== Coronin (CORO1B), Felis catus [A0ABI8A6A9] ==

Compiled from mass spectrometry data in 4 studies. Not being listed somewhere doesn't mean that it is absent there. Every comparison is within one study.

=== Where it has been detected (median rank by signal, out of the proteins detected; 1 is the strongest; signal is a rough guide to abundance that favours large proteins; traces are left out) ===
  connective tissue | #500 of 1800 (1 study)
  renal medulla | #720 of 2400 (1 study)
  renal cortex | #800 of 2600 (1 study)
  oocytes | #900 of 3200 (1 study)
  brain | #720 of 1300 (1 study)